PADG_03651, 6-phosphogluconate dehydrogenase, decarboxylating, Paracoccidioides brasiliensis [C1G8R5]

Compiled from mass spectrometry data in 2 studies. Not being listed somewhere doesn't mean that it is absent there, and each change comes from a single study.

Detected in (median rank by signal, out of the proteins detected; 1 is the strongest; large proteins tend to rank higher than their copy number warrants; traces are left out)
* yeast cells; #140 of 1200 (1 study)
* cultured cells; #390 of 1800 (1 study)

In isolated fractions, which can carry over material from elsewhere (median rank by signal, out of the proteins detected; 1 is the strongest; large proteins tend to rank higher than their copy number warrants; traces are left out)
* cultured cells, extracellular vesicles; #110 of 660 (1 study)